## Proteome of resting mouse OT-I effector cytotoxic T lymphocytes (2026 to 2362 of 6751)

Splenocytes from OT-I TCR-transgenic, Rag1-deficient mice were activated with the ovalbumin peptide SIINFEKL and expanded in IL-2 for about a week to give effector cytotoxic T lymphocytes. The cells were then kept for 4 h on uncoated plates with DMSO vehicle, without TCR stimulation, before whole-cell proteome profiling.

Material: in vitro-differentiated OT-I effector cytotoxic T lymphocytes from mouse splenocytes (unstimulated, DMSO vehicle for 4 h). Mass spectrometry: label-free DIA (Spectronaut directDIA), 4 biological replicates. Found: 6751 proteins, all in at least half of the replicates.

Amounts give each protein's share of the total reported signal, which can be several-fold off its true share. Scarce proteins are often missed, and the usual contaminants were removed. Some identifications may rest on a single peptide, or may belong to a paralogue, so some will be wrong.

rank	gene	protein	share (ppm)	found in
2026	Sf3b6	Splicing factor 3B subunit 6	40	4/4
2027	Nip7	60S ribosome subunit biogenesis protein NIP7 homolog	40	4/4
2028	RtcA	RNA 3'-terminal phosphate cyclase	40	4/4
2029	Ints4	Integrator complex subunit 4	40	4/4
2030	Luc7l3	Luc7-like protein 3	40	4/4
2031	Sdhd	Succinate dehydrogenase [ubiquinone] cytochrome b small subunit, mitochondrial	40	4/4
2032	Paf1	RNA polymerase II-associated factor 1 homolog	40	4/4
2033	Znf638	Zinc finger protein 638	40	4/4
2034	Ppig	Peptidyl-prolyl cis-trans isomerase G	40	3/4
2035	Gmpr2	GMP reductase 2	39	4/4
2036	Map4k1	Mitogen-activated protein kinase kinase kinase kinase 1	39	4/4
2037	Pno1	RNA-binding protein PNO1	39	4/4
2038	Eif2b5	Translation initiation factor eIF2B subunit epsilon	39	4/4
2039	Bpnt1	3'(2'),5'-bisphosphate nucleotidase 1	39	4/4
2040	Polr1b	DNA-directed RNA polymerase I subunit RPA2	39	4/4
2041	Derl1	Derlin-1	39	4/4
2042	Ufl1	E3 UFM1-protein ligase 1	39	4/4
2043	Ppif	Peptidyl-prolyl cis-trans isomerase F, mitochondrial	39	4/4
2044	Naxd	ATP-dependent (S)-NAD(P)H-hydrate dehydratase	39	4/4
2045	Myh7b	Myosin-7B	39	3/4
2046	Cpox	Oxygen-dependent coproporphyrinogen-III oxidase, mitochondrial	39	4/4
2047	Eif2b2	Translation initiation factor eIF2B subunit beta	39	4/4
2048	Htatsf1	17S U2 SnRNP complex component HTATSF1	39	4/4
2049	Nemf	Ribosome quality control complex subunit NEMF	39	4/4
2050	Wdr4	tRNA (guanine-N(7)-)-methyltransferase non-catalytic subunit WDR4	39	4/4
2051	Sh3bgrl	Adapter Sh3bgrl	39	4/4
2052	Ctsa	Lysosomal protective protein	39	4/4
2053	Larp4	La-related protein 4	39	4/4
2054	Pbk	Lymphokine-activated killer T-cell-originated protein kinase	38	4/4
2055	Tfg	TFG protein	38	4/4
2056	Rer1	Protein RER1	38	4/4
2057	Myo5a	Unconventional myosin-Va	38	4/4
2058	Ugp2	UTP--glucose-1-phosphate uridylyltransferase	38	4/4
2059	Dhrs1	Dehydrogenase/reductase SDR family member 1	38	4/4
2060	Tsnax	Translin-associated protein X	38	4/4
2061	Babam2	BRISC and BRCA1-A complex member 2	38	4/4
2062	Apmap	Adipocyte plasma membrane-associated protein	38	4/4
2063	Add3	Gamma-adducin	38	4/4
2064	Pqbp1	Polyglutamine-binding protein 1	38	4/4
2065	Anapc1	Anaphase-promoting complex subunit 1	38	4/4
2066	Eogt	EGF domain-specific O-linked N-acetylglucosamine transferase	38	4/4
2067	Rnaseh2a	Ribonuclease H2 subunit A	38	4/4
2068	Clasp2	CLIP-associating protein 2	38	4/4
2069	Akap8	A-kinase anchor protein 8	38	4/4
2070	Gorasp2	Golgi reassembly-stacking protein 2	38	4/4
2071	Epb41l2	Band 4.1-like protein 2	38	4/4
2072	Rrp1	Ribosomal RNA processing protein 1 homolog A	38	4/4
2073	Polr1g	DNA-directed RNA polymerase I subunit RPA34	38	4/4
2074	Prps2	Ribose-phosphate pyrophosphokinase 2	38	4/4
2075	Gbp2	Guanylate-binding protein 2	38	4/4
2076	Ppp4r3a	Serine/threonine-protein phosphatase 4 regulatory subunit 3A	38	4/4
2077	Cmtm7	CKLF-like MARVEL transmembrane domain-containing protein 7	38	4/4
2078	Wdr26	WD repeat-containing protein 26	38	4/4
2079	Nubp2	Cytosolic Fe-S cluster assembly factor NUBP2	38	4/4
2080	Dhcr7	7-dehydrocholesterol reductase	38	4/4
2081	Pola2	DNA polymerase alpha subunit B	38	4/4
2082	Cdipt	CDP-diacylglycerol--inositol 3-phosphatidyltransferase	38	4/4
2083	Pgk2	Phosphoglycerate kinase 2	38	4/4
2084	Phf5a	PHD finger-like domain-containing protein 5A	38	4/4
2085	Eif2d	Eukaryotic translation initiation factor 2D	38	4/4
2086	Gdi1	Rab GDP dissociation inhibitor alpha	38	4/4
2087	Mtch1	Mitochondrial carrier homolog 1	37	4/4
2088	Sumo1	Small ubiquitin-related modifier 1	37	4/4
2089	Exoc4	Exocyst complex component 4	37	4/4
2090	Ndrg2	Protein NDRG2	37	4/4
2091	Cenpv	Centromere protein V	37	4/4
2092	Them6	Protein THEM6	37	4/4
2093	Wdr82	WD repeat-containing protein 82	37	4/4
2094	Denr	Density-regulated protein	37	4/4
2095	Ankfy1	Rabankyrin-5	37	4/4
2096	Sptlc2	Serine palmitoyltransferase 2	37	4/4
2097	Ech1	Delta(3,5)-Delta(2,4)-dienoyl-CoA isomerase, mitochondrial	37	4/4
2098	Trmt1l	tRNA (guanine(27)-N(2))-dimethyltransferase	37	4/4
2099	Gmip	GEM-interacting protein	37	4/4
2100	Arfip1	Arfaptin-1	37	4/4
2101	Scamp3	Secretory carrier-associated membrane protein 3	37	4/4
2102	Sec24b	Sec24-related gene family, member B (S. cerevisiae)	37	4/4
2103	Cdk4	Cyclin-dependent kinase 4	37	4/4
2104	Rbm26	RNA-binding protein 26	37	4/4
2105	Atp6v1h	V-type proton ATPase subunit H	37	4/4
2106	Vps26b	Vacuolar protein sorting-associated protein 26B	37	4/4
2107	Cggbp1	CGG triplet repeat-binding protein 1	37	4/4
2108	Rbm28	RNA-binding protein 28	37	4/4
2109	Ubr2	E3 ubiquitin-protein ligase UBR2	37	4/4
2110	Tmco1	Calcium load-activated calcium channel	37	4/4
2111	Zcchc8	Zinc finger CCHC domain-containing protein 8	37	4/4
2112	Pmf1	Polyamine-modulated factor 1	37	4/4
2113	Smndc1	Survival of motor neuron-related-splicing factor 30	37	4/4
2114	Smarce1	SWI/SNF-related matrix-associated actin-dependent regulator of chromatin subfamily E member 1	37	4/4
2115	Ctr9	RNA polymerase-associated protein CTR9 homolog	36	4/4
2116	Ptrh2	Peptidyl-tRNA hydrolase 2, mitochondrial	36	4/4
2117	Lpcat3	Lysophospholipid acyltransferase 5	36	4/4
2118	Myh13	Myosin, heavy polypeptide 13, skeletal muscle	36	3/4
2119	Nudcd1	NudC domain-containing protein 1	36	4/4
2120	Hmox1	Heme oxygenase 1	36	4/4
2121	D3YZZ5	Transmembrane p24-trafficking protein 7	36	4/4
2122	Hdac7	Histone deacetylase 7	36	4/4
2123	Mtarc2	Mitochondrial amidoxime reducing component 2	36	4/4
2124	Sltm	SAFB-like transcription modulator	36	4/4
2125	Idh1	Isocitrate dehydrogenase [NADP] cytoplasmic	36	4/4
2126	Sbno1	Protein strawberry notch homolog 1	36	4/4
2127	Opa1	Dynamin-like GTPase OPA1, mitochondrial	36	4/4
2128	Anapc2	Anaphase-promoting complex subunit 2	36	4/4
2129	Xrn1	5'-3' exoribonuclease 1	36	4/4
2130	Ykt6	Synaptobrevin homolog YKT6	36	4/4
2131	Smyd5	Protein-lysine N-trimethyltransferase SMYD5	36	4/4
2132	Pgm3	Phosphoacetylglucosamine mutase	36	4/4
2133	Nudt16l1	Tudor-interacting repair regulator protein	36	4/4
2134	Edf1	Endothelial differentiation-related factor 1	36	4/4
2135	Ptcd3	Small ribosomal subunit protein mS39	36	4/4
2136	Ythdf3	YTH domain-containing family protein 3	36	4/4
2137	Faf1	FAS-associated factor 1	36	4/4
2138	Sh3gl1	Endophilin-A2	36	4/4
2139	Kif22	Kinesin-like protein KIF22	36	4/4
2140	Atp6v1c1	V-type proton ATPase subunit C 1	36	4/4
2141	Creld2	Protein disulfide isomerase Creld2	36	4/4
2142	Prkaa1	5'-AMP-activated protein kinase catalytic subunit alpha-1	36	4/4
2143	Tbl1xr1	F-box-like/WD repeat-containing protein TBL1XR1	36	4/4
2144	Reep5	Receptor expression-enhancing protein 5	36	4/4
2145	Ikbkb	Inhibitor of nuclear factor kappa-B kinase subunit beta	36	4/4
2146	Ddx54	ATP-dependent RNA helicase DDX54	36	4/4
2147	Bola1	BolA-like protein 1	36	4/4
2148	Npepl1	Probable aminopeptidase NPEPL1	35	4/4
2149	Rsf1	Remodeling and spacing factor 1	35	4/4
2150	Pmvk	Phosphomevalonate kinase	35	4/4
2151	Rnaseh2b	Ribonuclease H2 subunit B	35	4/4
2152	Prrc1	Protein PRRC1	35	4/4
2153	Mydgf	Myeloid-derived growth factor	35	4/4
2154	Dpysl3	Dihydropyrimidinase-related protein 3	35	4/4
2155	Chmp3	Charged multivesicular body protein 3	35	4/4
2156	Pole	DNA polymerase epsilon catalytic subunit A	35	4/4
2157	Gyg1	Glycogenin-1	35	4/4
2158	Mt1	Metallothionein-1	35	4/4
2159	Ppan	Suppressor of SWI4 1 homolog	35	4/4
2160	Rpl7l1	Large ribosomal subunit protein uL30-like 1	35	4/4
2161	Nup58	Nucleoporin p58/p45	35	4/4
2162	Ints3	Integrator complex subunit 3	35	4/4
2163	Apbb1ip	Amyloid beta A4 precursor protein-binding family B member 1-interacting protein	35	4/4
2164	Chmp2a	Charged multivesicular body protein 2a	35	4/4
2165	Pin1	Peptidyl-prolyl cis-trans isomerase NIMA-interacting 1	35	4/4
2166	Sephs1	Selenide, water dikinase 1	35	4/4
2167	Tmem214	Transmembrane protein 214	35	4/4
2168	Comt	Catechol O-methyltransferase	35	4/4
2169	Bcat1	Branched-chain-amino-acid aminotransferase, cytosolic	35	4/4
2170	Tubg1	Tubulin gamma-1 chain	35	4/4
2171	Akna	Microtubule organization protein AKNA	35	4/4
2172	Csnk2a2	Casein kinase II subunit alpha'	35	4/4
2173	Tubgcp2	Gamma-tubulin complex component 2	35	4/4
2174	Csrp1	Cysteine and glycine-rich protein 1	35	4/4
2175	Txndc12	Thioredoxin domain-containing protein 12	35	4/4
2176	Carm1	Histone-arginine methyltransferase CARM1	35	4/4
2177	Pals2	Protein PALS2	35	4/4
2178	Ngly1	Peptide-N(4)-(N-acetyl-beta-glucosaminyl)asparagine amidase	35	4/4
2179	Ncapd3	Condensin-2 complex subunit D3	35	4/4
2180	Exosc7	Exosome complex exonuclease RRP42	35	4/4
2181	Cfdp1	Craniofacial development protein 1	34	4/4
2182	Ssu72	RNA polymerase II subunit A C-terminal domain phosphatase SSU72	34	4/4
2183	Atp5f1e	ATP synthase F(1) complex subunit epsilon, mitochondrial	34	4/4
2184	Kntc1	Kinetochore-associated protein 1	34	4/4
2185	Atp5mk	ATP synthase F(0) complex subunit k, mitochondrial	34	4/4
2186	Plp2	Proteolipid protein 2	34	4/4
2187	Cisd2	CDGSH iron-sulfur domain-containing protein 2	34	4/4
2188	Akap13	A-kinase anchor protein 13	34	4/4
2189	Vwa5a	von Willebrand factor A domain-containing protein 5A	34	4/4
2190	Fanci	Fanconi anemia group I protein homolog	34	4/4
2191	Plpbp	Pyridoxal phosphate homeostasis protein	34	4/4
2192	Q7TNL5	Serine/threonine-protein phosphatase 2A 56 kDa regulatory subunit	34	4/4
2193	Eefsec	Selenocysteine-specific elongation factor	34	4/4
2194	Mia2	Melanoma inhibitory activity protein 2	34	4/4
2195	Dnph1	5-hydroxymethyl-dUMP N-hydrolase	34	4/4
2196	Pyhin1	Pyrin and HIN domain-containing protein 1	34	4/4
2197	Polr2c	DNA-directed RNA polymerase II subunit RPB3	34	4/4
2198	Noc4l	Nucleolar complex protein 4 homolog	34	4/4
2199	Fndc3a	Fibronectin type-III domain-containing protein 3A	34	4/4
2200	Ssbp1	Single-stranded DNA-binding protein, mitochondrial	34	4/4
2201	Man2c1	Alpha-mannosidase 2C1	34	4/4
2202	Ctcf	Transcriptional repressor CTCF	34	4/4
2203	Dhx8	ATP-dependent RNA helicase DHX8	34	3/4
2204	Tdrd1	Tudor domain-containing protein 1	34	4/4
2205	Ndc1	Nucleoporin NDC1	34	4/4
2206	Ash2l	Set1/Ash2 histone methyltransferase complex subunit ASH2	34	4/4
2207	Arih1	E3 ubiquitin-protein ligase ARIH1	34	4/4
2208	Nop16	Nucleolar protein 16	34	4/4
2209	Pycr3	Pyrroline-5-carboxylate reductase 3	34	4/4
2210	Ctsc	Dipeptidyl peptidase 1	34	4/4
2211	Cd2bp2	CD2 antigen cytoplasmic tail-binding protein 2	34	4/4
2212	Sfxn3	Sideroflexin-3	34	4/4
2213	Tor1a	Torsin-1A	33	4/4
2214	Trappc8	Trafficking protein particle complex 8	33	3/4
2215	Stx7	Syntaxin-7	33	4/4
2216	Psmf1	Proteasome inhibitor PI31 subunit	33	4/4
2217	Mcu	Calcium uniporter protein, mitochondrial	33	4/4
2218	Gale	UDP-glucose 4-epimerase	33	4/4
2219	Timeless	Protein timeless homolog	33	4/4
2220	Dtx3l	E3 ubiquitin-protein ligase DTX3L	33	4/4
2221	Gtf2e2	General transcription factor IIE subunit 2	33	4/4
2222	Uqcrh	Cytochrome b-c1 complex subunit 6, mitochondrial	33	4/4
2223	Arl3	ADP-ribosylation factor-like protein 3	33	4/4
2224	Celf1	CUGBP Elav-like family member 1	33	4/4
2225	Taok3	Serine/threonine-protein kinase TAO3	33	4/4
2226	Crnkl1	Crooked neck-like protein 1	33	4/4
2227	Dbt	Lipoamide acyltransferase component of branched-chain alpha-keto acid dehydrogenase complex, mitochondrial	33	4/4
2228	Faf2	FAS-associated factor 2	33	4/4
2229	Znf622	Cytoplasmic 60S subunit biogenesis factor ZNF622	33	4/4
2230	Rexo4	RNA exonuclease 4	33	4/4
2231	Gbf1	Golgi-specific brefeldin A-resistance guanine nucleotide exchange factor 1	33	4/4
2232	Ubl4a	Ubiquitin-like protein 4A	33	4/4
2233	Ptpn7	Tyrosine-protein phosphatase non-receptor type 7	33	4/4
2234	Ddx51	ATP-dependent RNA helicase DDX51	33	4/4
2235	Agk	Acylglycerol kinase, mitochondrial	33	4/4
2236	Kif20a	Kinesin-like protein KIF20A	33	4/4
2237	Zc3h18	Zinc finger CCCH domain-containing protein 18	33	4/4
2238	Etfdh	Electron transfer flavoprotein-ubiquinone oxidoreductase, mitochondrial	33	4/4
2239	Ociad1	OCIA domain-containing protein 1	33	4/4
2240	Osgep	tRNA N6-adenosine threonylcarbamoyltransferase	33	4/4
2241	Gatd3	Glutamine amidotransferase-like class 1 domain-containing protein 3, mitochondrial	33	4/4
2242	Naxe	NAD(P)H-hydrate epimerase	33	4/4
2243	Plekho2	Pleckstrin homology domain-containing family O member 2	33	4/4
2244	Ncoa5	Nuclear receptor coactivator 5	33	4/4
2245	Afdn	Afadin	33	4/4
2246	Cep63	Centrosomal protein of 63 kDa	33	4/4
2247	Sipa1	Signal-induced proliferation-associated protein 1	32	4/4
2248	Mix23	Protein MIX23	32	4/4
2249	Stub1	E3 ubiquitin-protein ligase CHIP	32	4/4
2250	Rrs1	Ribosome biogenesis regulatory protein homolog	32	4/4
2251	Lrrc41	Leucine-rich repeat-containing protein 41	32	4/4
2252	Rasgrp2	RAS guanyl-releasing protein 2	32	4/4
2253	Fkbp15	FK506-binding protein 15	32	4/4
2254	Exosc1	Exosome complex component CSL4	32	4/4
2255	Dnaaf5	Dynein axonemal assembly factor 5	32	4/4
2256	Jak3	Tyrosine-protein kinase JAK3	32	4/4
2257	Usp10	Ubiquitin carboxyl-terminal hydrolase 10	32	4/4
2258	Vps13a	Intermembrane lipid transfer protein VPS13A	32	4/4
2259	Sec11c	Signal peptidase complex catalytic subunit SEC11C	32	4/4
2260	Ppie	Peptidyl-prolyl cis-trans isomerase E	32	4/4
2261	Cybc1	Cytochrome b-245 chaperone 1	32	4/4
2262	Psmg2	Proteasome assembly chaperone 2	32	4/4
2263	Usp25	Ubiquitin carboxyl-terminal hydrolase 25	32	4/4
2264	Adpgk	ADP-dependent glucokinase	32	4/4
2265	Nt5c2	Cytosolic purine 5'-nucleotidase	32	4/4
2266	Rnf114	E3 ubiquitin-protein ligase RNF114	32	4/4
2267	Ndufa10	NADH dehydrogenase [ubiquinone] 1 alpha subcomplex subunit 10, mitochondrial	32	4/4
2268	Ada	Adenosine deaminase	32	4/4
2269	Arhgap15	Rho GTPase-activating protein 15	32	4/4
2270	Tia1	Cytotoxic granule associated RNA binding protein TIA1	32	4/4
2271	Pdlim2	PDZ and LIM domain protein 2	32	4/4
2272	Plk1	Serine/threonine-protein kinase PLK1	32	4/4
2273	Lxn	Latexin	32	4/4
2274	Mtpap	Poly(A) RNA polymerase, mitochondrial	32	4/4
2275	Rbmxl1	RNA binding motif protein, X-linked-like-1	32	4/4
2276	Dglucy	D-glutamate cyclase, mitochondrial	32	4/4
2277	Yme1l1	ATP-dependent zinc metalloprotease YME1L1	32	4/4
2278	Kdm3b	Lysine-specific demethylase 3B	32	4/4
2279	Srp9	Signal recognition particle 9 kDa protein	32	4/4
2280	Tial1	Nucleolysin TIAR	31	4/4
2281	H6pd	GDH/6PGL endoplasmic bifunctional protein	31	4/4
2282	Tnks1bp1	182 kDa tankyrase-1-binding protein	31	4/4
2283	Nsa2	Ribosome biogenesis protein NSA2 homolog	31	4/4
2284	Exosc3	Exosome complex component RRP40	31	4/4
2285	Cip2a	Protein CIP2A	31	4/4
2286	Clgn	Calmegin	31	4/4
2287	Selenoh	Selenoprotein H	31	4/4
2288	Osbp	Oxysterol-binding protein 1	31	4/4
2289	Stat2	Signal transducer and activator of transcription 2	31	4/4
2290	Pigt	GPI-anchor transamidase component PIGT	31	4/4
2291	Parn	Poly(A)-specific ribonuclease PARN	31	4/4
2292	Rigi	Antiviral innate immune response receptor RIG-I	31	4/4
2293	Coasy	Bifunctional coenzyme A synthase	31	4/4
2294	Stim1	Stromal interaction molecule 1	31	4/4
2295	Nelfb	Negative elongation factor B	31	4/4
2296	Imp3	U3 small nucleolar ribonucleoprotein protein IMP3	31	4/4
2297	Gmppa	Mannose-1-phosphate guanylyltransferase regulatory subunit alpha	31	4/4
2298	Thoc6	THO complex subunit 6 homolog	31	4/4
2299	Inpp5f	Phosphatidylinositide phosphatase SAC2	31	4/4
2300	Zyg11b	Protein zyg-11 homolog B	31	4/4
2301	Usp3	Ubiquitin carboxyl-terminal hydrolase 3	31	4/4
2302	Upf2	Regulator of nonsense transcripts 2	31	3/4
2303	Agfg1	Arf-GAP domain and FG repeat-containing protein 1	31	4/4
2304	Nsun5	28S rRNA (cytosine-C(5))-methyltransferase	31	4/4
2305	Gltp	Glycolipid transfer protein	31	4/4
2306	Myo1c	Unconventional myosin-Ic	31	4/4
2307	Rab4b	Ras-related protein Rab-4B	31	4/4
2308	Asrgl1	Isoaspartyl peptidase/L-asparaginase	31	4/4
2309	Rpp30	Ribonuclease P protein subunit p30	31	4/4
2310	Lamp2	Lysosome-associated membrane glycoprotein 2	31	4/4
2311	Cdc40	Pre-mRNA-processing factor 17	31	4/4
2312	Ppt1	Palmitoyl-protein thioesterase 1	31	4/4
2313	Ndufs3	NADH dehydrogenase [ubiquinone] iron-sulfur protein 3, mitochondrial	31	4/4
2314	Arhgef7	Rho guanine nucleotide exchange factor 7	31	4/4
2315	Snx9	Sorting nexin-9	31	4/4
2316	Mrps9	Small ribosomal subunit protein uS9m	31	4/4
2317	Ctc1	CST complex subunit CTC1	31	4/4
2318	Tra2a	Transformer-2 protein homolog alpha	31	4/4
2319	Jpt2	Jupiter microtubule associated homolog 2	31	4/4
2320	Bola2	BolA-like protein 2	30	4/4
2321	Chchd2	Coiled-coil-helix-coiled-coil-helix domain-containing protein 2	30	4/4
2322	Agpat3	1-acyl-sn-glycerol-3-phosphate acyltransferase gamma	30	4/4
2323	Coa7	Cytochrome c oxidase assembly factor 7	30	4/4
2324	Suz12	Polycomb protein Suz12	30	4/4
2325	Dcaf13	DDB1- and CUL4-associated factor 13	30	4/4
2326	Itgav	Integrin alpha-V	30	4/4
2327	Usp9y	Ubiquitin carboxyl-terminal hydrolase 9Y	30	4/4
2328	Dlgap5	Disks large-associated protein 5	30	4/4
2329	Afg2a	ATPase family gene 2 protein homolog A	30	4/4
2330	Cpt2	Carnitine O-palmitoyltransferase 2, mitochondrial	30	4/4
2331	Mrps27	Small ribosomal subunit protein mS27	30	4/4
2332	Ints7	Integrator complex subunit 7	30	4/4
2333	Cops8	COP9 signalosome complex subunit 8	30	4/4
2334	Cwf19l1	CWF19-like protein 1	30	4/4
2335	Nop9	Nucleolar protein 9	30	4/4
2336	Gtf2b	Transcription initiation factor IIB	30	4/4
2337	Clpp	ATP-dependent Clp protease proteolytic subunit, mitochondrial	30	4/4
2338	Ap3m1	AP-3 complex subunit mu-1	30	4/4
2339	Dok2	Docking protein 2	30	4/4
2340	Mdp1	Magnesium-dependent phosphatase 1	30	4/4
2341	Ldlr	Low-density lipoprotein receptor	30	4/4
2342	Fermt1	Fermitin family homolog 1	30	3/4
2343	Exosc5	Exosome complex component RRP46	30	4/4
2344	Cd5	T-cell surface glycoprotein CD5	30	4/4
2345	Camk2g	Calcium/calmodulin-dependent protein kinase type II subunit gamma	30	4/4
2346	Bud31	Protein BUD31 homolog	30	4/4
2347	Rock2	Rho-associated protein kinase 2	30	4/4
2348	Noc3l	Nucleolar complex protein 3 homolog	30	4/4
2349	Mtx1	Metaxin-1	30	4/4
2350	Setd3	Actin-histidine N-methyltransferase	30	4/4
2351	Wrnip1	ATPase WRNIP1	30	4/4
2352	Nubp1	Cytosolic Fe-S cluster assembly factor NUBP1	30	4/4
2353	Ythdf2	YTH domain-containing family protein 2	30	4/4
2354	Mob3a	MOB kinase activator 3A	30	4/4
2355	Endod1	Endonuclease domain-containing 1 protein	30	4/4
2356	Rnf126	E3 ubiquitin-protein ligase RNF126	29	4/4
2357	Bri3bp	BRI3-binding protein	29	4/4
2358	Stag1	Cohesin subunit SA-1	29	4/4
2359	Ptpn18	Tyrosine-protein phosphatase non-receptor type 18	29	4/4
2360	Trim16	Tripartite motif-containing protein 16	29	4/4
2361	Mrpl37	Large ribosomal subunit protein mL37	29	4/4
2362	Chmp5	Charged multivesicular body protein 5	29	4/4